**ywhab – 14-3-3 protein beta/alpha, Xenopus tropicalis [A0A6I8RCZ0]**

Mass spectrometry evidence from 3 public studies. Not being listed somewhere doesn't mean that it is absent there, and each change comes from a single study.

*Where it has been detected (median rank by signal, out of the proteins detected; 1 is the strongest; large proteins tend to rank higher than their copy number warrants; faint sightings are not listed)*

toe tip [rank 170 of 2300 (1 study)]
toe tip with claw [rank 170 of 2100 (1 study)]
back skin [rank 230 of 2100 (1 study)]
embryo [rank 310 of 1900 (1 study)]

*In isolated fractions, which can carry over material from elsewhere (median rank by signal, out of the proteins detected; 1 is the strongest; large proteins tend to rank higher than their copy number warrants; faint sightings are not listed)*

skin, stratum corneum [rank 77 of 1200 (1 study)]